# 5-(Trimethylammonio)pentanoic acid

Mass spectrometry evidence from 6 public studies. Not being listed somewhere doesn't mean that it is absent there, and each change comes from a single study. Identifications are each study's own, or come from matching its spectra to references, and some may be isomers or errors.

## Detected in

  blood plasma (Homo sapiens); 2 studies
  feces (Homo sapiens); 1 study
  urine (Homo sapiens); 1 study
  blood plasma (Mus musculus); 1 study
  hippocampus (Rattus norvegicus); 1 study